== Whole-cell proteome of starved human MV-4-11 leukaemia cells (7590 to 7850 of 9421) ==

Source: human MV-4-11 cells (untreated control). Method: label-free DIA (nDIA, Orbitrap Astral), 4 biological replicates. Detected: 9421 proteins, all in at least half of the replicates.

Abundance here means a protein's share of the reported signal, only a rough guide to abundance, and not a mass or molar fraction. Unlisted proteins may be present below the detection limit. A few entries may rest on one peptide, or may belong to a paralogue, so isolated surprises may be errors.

7590. VPS54 [Q9P1Q0]  4.9 ppm
7591. PRELID1 [Q9Y255]  4.8 ppm
7592. KDM8 [Q8N371]  4.8 ppm
7593. SCAPER [Q9BY12]  4.8 ppm
7594. TNFSF14 [O43557]  4.8 ppm
7595. PTOV1 [Q86YD1]  4.8 ppm
7596. APBA3 [O96018]  4.8 ppm
7597. GSTM1 [P09488]  4.8 ppm
7598. PCBP4 [P57723]  4.8 ppm
7599. CLSTN1 [O94985]  4.8 ppm
7600. ZNF580 [Q9UK33]  4.8 ppm
7601. SHISA7 [A6NL88]  4.8 ppm
7602. GPR155 [Q7Z3F1]  4.8 ppm
7603. CTC1 [Q2NKJ3]  4.8 ppm
7604. ENPP5 [Q9UJA9]  4.8 ppm
7605. SUOX [P51687]  4.8 ppm
7606. RASGRP4 [Q8TDF6]  4.8 ppm
7607. KDM4C [Q9H3R0]  4.8 ppm
7608. ZNF740 [Q8NDX6]  4.8 ppm
7609. AKR1C2 [P52895]  4.8 ppm
7610. SYNJ2BP [P57105]  4.8 ppm
7611. GNG2 [P59768]  4.8 ppm
7612. TTN [Q8WZ42]  4.7 ppm
7613. RGS19 [P49795]  4.7 ppm
7614. SH2B1 [Q9NRF2]  4.7 ppm
7615. SNX13 [Q9Y5W8]  4.7 ppm
7616. C6orf89 [Q6UWU4]  4.7 ppm
7617. ZNF511 [Q8NB15]  4.7 ppm
7618. SLC25A30 [Q5SVS4]  4.7 ppm
7619. OSBPL3 [Q9H4L5]  4.7 ppm
7620. TAF9B [Q9HBM6]  4.7 ppm
7621. PHF12 [Q96QT6]  4.7 ppm
7622. SUSD3 [Q96L08]  4.7 ppm
7623. GLIPR1 [P48060]  4.7 ppm
7624. SLC35B1 [P78383]  4.7 ppm
7625. DNAJC15 [Q9Y5T4]  4.7 ppm
7626. CITED4 [Q96RK1]  4.7 ppm
7627. MTMR4 [Q9NYA4]  4.7 ppm
7628. FARP2 [O94887]  4.7 ppm
7629. SLC29A3 [Q9BZD2]  4.7 ppm
7630. C1orf210 [Q8IVY1]  4.7 ppm
7631. MACIR [Q96GV9]  4.7 ppm
7632. GBA2 [Q9HCG7]  4.7 ppm
7633. RENBP [P51606]  4.7 ppm
7634. PBX3 [P40426]  4.7 ppm
7635. RIT1 [Q92963]  4.7 ppm
7636. CDK15 [Q96Q40]  4.7 ppm
7637. ABHD15 [Q6UXT9]  4.7 ppm
7638. SENP6 [Q9GZR1]  4.7 ppm
7639. IGLL1 [P15814]  4.6 ppm
7640. IL10RB [Q08334]  4.6 ppm
7641. OSBPL7 [Q9BZF2]  4.6 ppm
7642. FBXL15 [Q9H469]  4.6 ppm
7643. GOLGA1 [Q92805]  4.6 ppm
7644. USP38 [Q8NB14]  4.6 ppm
7645. TAB3 [Q8N5C8]  4.6 ppm
7646. NDST1 [P52848]  4.6 ppm
7647. MAPKAPK5 [Q8IW41]  4.6 ppm
7648. PIK3C2B [O00750]  4.6 ppm
7649. EVI5 [O60447]  4.6 ppm
7650. TMEM208 [Q9BTX3]  4.6 ppm
7651. ZNF136 [P52737]  4.6 ppm
7652. BLZF1 [Q9H2G9]  4.6 ppm
7653. ZNF865 [P0CJ78]  4.6 ppm
7654. SUPT3H [O75486]  4.6 ppm
7655. ADAT2 [Q7Z6V5]  4.6 ppm
7656. OXLD1 [Q5BKU9]  4.6 ppm
7657. COPRS [Q9NQ92]  4.6 ppm
7658. CEBPE [Q15744]  4.6 ppm
7659. GBGT1 [Q8N5D6]  4.6 ppm
7660. ACACB [O00763]  4.6 ppm
7661. CADPS2 [Q86UW7]  4.6 ppm
7662. MKRN1 [Q9UHC7]  4.6 ppm
7663. ASNSD1 [Q9NWL6]  4.6 ppm
7664. TMEM147 [Q9BVK8]  4.6 ppm
7665. GPSM2 [P81274]  4.6 ppm
7666. SIGLEC9 [Q9Y336]  4.6 ppm
7667. TP53I11 [O14683]  4.6 ppm
7668. FUOM [A2VDF0]  4.6 ppm
7669. CHFR [Q96EP1]  4.6 ppm
7670. LDHD [Q86WU2]  4.6 ppm
7671. GRK5 [P34947]  4.6 ppm
7672. CUL9 [Q8IWT3]  4.6 ppm
7673. SLCO4A1 [Q96BD0]  4.5 ppm
7674. TBC1D31 [Q96DN5]  4.5 ppm
7675. BCL9L [Q86UU0]  4.5 ppm
7676. ATXN1L [P0C7T5]  4.5 ppm
7677. CENPW [Q5EE01]  4.5 ppm
7678. CEP57 [Q86XR8]  4.5 ppm
7679. MTNAP1 [Q9BSJ5]  4.5 ppm
7680. RCOR2 [Q8IZ40]  4.5 ppm
7681. CDH1 [P12830]  4.5 ppm
7682. SBF2 [Q86WG5]  4.5 ppm
7683. PLAUR [Q03405]  4.5 ppm
7684. CINP [Q9BW66]  4.5 ppm
7685. MGAT5 [Q09328]  4.5 ppm
7686. MAP3K5 [Q99683]  4.5 ppm
7687. CXCR2 [P25025]  4.5 ppm
7688. SLC12A6 [Q9UHW9]  4.5 ppm
7689. IKZF5 [Q9H5V7]  4.5 ppm
7690. INTS6L [Q5JSJ4]  4.5 ppm
7691. ZNF770 [Q6IQ21]  4.5 ppm
7692. FAM50B [Q9Y247]  4.5 ppm
7693. POLR3G [O15318]  4.5 ppm
7694. JRKL [Q9Y4A0]  4.5 ppm
7695. ZKSCAN8 [Q15776]  4.5 ppm
7696. ZNF791 [Q3KP31]  4.5 ppm
7697. FGGY [Q96C11]  4.5 ppm
7698. TMEM121B [Q9BXQ6]  4.5 ppm
7699. PIK3R6 [Q5UE93]  4.5 ppm
7700. SP2 [Q02086]  4.5 ppm
7701. ZNF430 [Q9H8G1]  4.5 ppm
7702. ZNF773 [Q6PK81]  4.5 ppm
7703. BTBD1 [Q9H0C5]  4.5 ppm
7704. MGAT5B [Q3V5L5]  4.5 ppm
7705. BCL3 [P20749]  4.5 ppm
7706. DLG4 [P78352]  4.5 ppm
7707. CEP95 [Q96GE4]  4.5 ppm
7708. RYBP [Q8N488]  4.5 ppm
7709. HLX [Q14774]  4.5 ppm
7710. PEX7 [O00628]  4.5 ppm
7711. PRIMPOL [Q96LW4]  4.4 ppm
7712. CNNM2 [Q9H8M5]  4.4 ppm
7713. S100B [P04271]  4.4 ppm
7714. MSX2 [P35548]  4.4 ppm
7715. SNAPC4 [Q5SXM2]  4.4 ppm
7716. CCDC110 [Q8TBZ0]  4.4 ppm
7717. TMEM127 [O75204]  4.4 ppm
7718. XAF1 [Q6GPH4]  4.4 ppm
7719. SLC25A39 [Q9BZJ4]  4.4 ppm
7720. DPH7 [Q9BTV6]  4.4 ppm
7721. PDE7A [Q13946]  4.4 ppm
7722. TMEM181 [Q9P2C4]  4.4 ppm
7723. SLC38A7 [Q9NVC3]  4.4 ppm
7724. PRADC1 [Q9BSG0]  4.4 ppm
7725. IFT57 [Q9NWB7]  4.4 ppm
7726. RNF10 [Q8N5U6]  4.4 ppm
7727. ATP8B4 [Q8TF62]  4.4 ppm
7728. RAB39A [Q14964]  4.4 ppm
7729. ASB1 [Q9Y576]  4.4 ppm
7730. ZBTB9 [Q96C00]  4.4 ppm
7731. JMJD4 [Q9H9V9]  4.4 ppm
7732. NPRL2 [Q8WTW4]  4.4 ppm
7733. CMC4 [P56277]  4.4 ppm
7734. KMT5B [Q4FZB7]  4.4 ppm
7735. METTL25B [Q96FB5]  4.4 ppm
7736. TBC1D14 [Q9P2M4]  4.4 ppm
7737. WT1 [P19544]  4.4 ppm
7738. STRADB [Q9C0K7]  4.4 ppm
7739. ZBTB12 [Q9Y330]  4.4 ppm
7740. SECTM1 [Q8WVN6]  4.4 ppm
7741. GIMAP5 [Q96F15]  4.4 ppm
7742. GOLGA8Q [H3BV12]  4.4 ppm
7743. SLC39A1 [Q9NY26]  4.4 ppm
7744. POLH [Q9Y253]  4.4 ppm
7745. NAGPA [Q9UK23]  4.4 ppm
7746. ODC1 [P11926]  4.4 ppm
7747. TNRC6A [Q8NDV7]  4.4 ppm
7748. ASB13 [Q8WXK3]  4.3 ppm
7749. TMEM63A [O94886]  4.3 ppm
7750. EPS8L1 [Q8TE68]  4.3 ppm
7751. ZBTB17 [Q13105]  4.3 ppm
7752. DCAF15 [Q66K64]  4.3 ppm
7753. RBM41 [Q96IZ5]  4.3 ppm
7754. MBTPS1 [Q14703]  4.3 ppm
7755. IFT81 [Q8WYA0]  4.3 ppm
7756. NAP1L5 [Q96NT1]  4.3 ppm
7757. PRICKLE1 [Q96MT3]  4.3 ppm
7758. APPBP2 [Q92624]  4.3 ppm
7759. KLHDC2 [Q9Y2U9]  4.3 ppm
7760. KMT5C [Q86Y97]  4.3 ppm
7761. RGS18 [Q9NS28]  4.3 ppm
7762. UVSSA [Q2YD98]  4.3 ppm
7763. GOLM1 [Q8NBJ4]  4.3 ppm
7764. MAPRE3 [Q9UPY8]  4.3 ppm
7765. EME1 [Q96AY2]  4.3 ppm
7766. MEX3A [A1L020]  4.3 ppm
7767. GPATCH2L [Q9NWQ4]  4.3 ppm
7768. NCAM2 [O15394]  4.3 ppm
7769. SPA17 [Q15506]  4.3 ppm
7770. ABTB2 [Q8N961]  4.3 ppm
7771. SLC11A2 [P49281]  4.3 ppm
7772. CRCP [O75575]  4.3 ppm
7773. TMEM102 [Q8N9M5]  4.3 ppm
7774. SMPD2 [O60906]  4.3 ppm
7775. KLHL36 [Q8N4N3]  4.3 ppm
7776. CFAP36 [Q96G28]  4.3 ppm
7777. PARP9 [Q8IXQ6]  4.3 ppm
7778. DHRS13 [Q6UX07]  4.3 ppm
7779. TFE3 [P19532]  4.3 ppm
7780. MANEA [Q5SRI9]  4.3 ppm
7781. PPP1R16B [Q96T49]  4.3 ppm
7782. SLC39A6 [Q13433]  4.3 ppm
7783. SNAP47 [Q5SQN1]  4.3 ppm
7784. KCTD3 [Q9Y597]  4.2 ppm
7785. EIF5A2 [Q9GZV4]  4.2 ppm
7786. PROSER1 [Q86XN7]  4.2 ppm
7787. FAM3A [P98173]  4.2 ppm
7788. RNF34 [Q969K3]  4.2 ppm
7789. TRAF7 [Q6Q0C0]  4.2 ppm
7790. FOXN3 [O00409]  4.2 ppm
7791. PKN3 [Q6P5Z2]  4.2 ppm
7792. SOX4 [Q06945]  4.2 ppm
7793. NKD2 [Q969F2]  4.2 ppm
7794. RFX7 [Q2KHR2]  4.2 ppm
7795. ZMYM1 [Q5SVZ6]  4.2 ppm
7796. KLHL12 [Q53G59]  4.2 ppm
7797. ALKBH1 [Q13686]  4.2 ppm
7798. NEDD9 [Q14511]  4.2 ppm
7799. METTL2A [Q96IZ6]  4.2 ppm
7800. LPIN1 [Q14693]  4.2 ppm
7801. ULBP1 [Q9BZM6]  4.2 ppm
7802. TTC12 [Q9H892]  4.2 ppm
7803. TBC1D8 [O95759]  4.2 ppm
7804. ZMAT5 [Q9UDW3]  4.2 ppm
7805. CNTLN [Q9NXG0]  4.2 ppm
7806. CBFA2T3 [O75081]  4.2 ppm
7807. MS4A6A [Q9H2W1]  4.2 ppm
7808. VCPKMT [Q9H867]  4.2 ppm
7809. RFWD3 [Q6PCD5]  4.2 ppm
7810. TRIM36 [Q9NQ86]  4.1 ppm
7811. ZNF317 [Q96PQ6]  4.1 ppm
7812. EPN2 [O95208]  4.1 ppm
7813. ZNF597 [Q96LX8]  4.1 ppm
7814. CHD6 [Q8TD26]  4.1 ppm
7815. TAF13 [Q15543]  4.1 ppm
7816. APOL2 [Q9BQE5]  4.1 ppm
7817. FRRS1 [Q6ZNA5]  4.1 ppm
7818. ZNF189 [O75820]  4.1 ppm
7819. HIP1R [O75146]  4.1 ppm
7820. EGFL7 [Q9UHF1]  4.1 ppm
7821. ARL13B [Q3SXY8]  4.1 ppm
7822. FOSL1 [P15407]  4.1 ppm
7823. FCGR2A [P12318]  4.1 ppm
7824. PPP1R3G [B7ZBB8]  4.1 ppm
7825. R3HDM2 [Q9Y2K5]  4.1 ppm
7826. WDR5B [Q86VZ2]  4.1 ppm
7827. CASTOR1 [Q8WTX7]  4.1 ppm
7828. FANCE [Q9HB96]  4.1 ppm
7829. ACOT4 [Q8N9L9]  4.1 ppm
7830. ZNF738 [Q8NE65]  4.1 ppm
7831. SYT1 [P21579]  4.1 ppm
7832. PADI2 [Q9Y2J8]  4.1 ppm
7833. MAP3K11 [Q16584]  4.1 ppm
7834. POLQ [O75417]  4.1 ppm
7835. MTERF1 [Q99551]  4.1 ppm
7836. ANKRD10 [Q9NXR5]  4.1 ppm
7837. FBXO46 [Q6PJ61]  4.1 ppm
7838. ANKRD36C [Q5JPF3]  4.1 ppm
7839. RASA4 [O43374]  4.1 ppm
7840. TMEM59 [Q9BXS4]  4.1 ppm
7841. TINF2 [Q9BSI4]  4.1 ppm
7842. EPHB1 [P54762]  4.1 ppm
7843. ZNF646 [O15015]  4.1 ppm
7844. RFXANK [O14593]  4.1 ppm
7845. ZNF121 [P58317]  4.1 ppm
7846. SERPINF1 [P36955]  4.1 ppm
7847. N4BP2L2 [Q92802]  4.1 ppm
7848. SLA [Q13239]  4.1 ppm
7849. MTMR7 [Q9Y216]  4.1 ppm
7850. FURIN [P09958]  4.1 ppm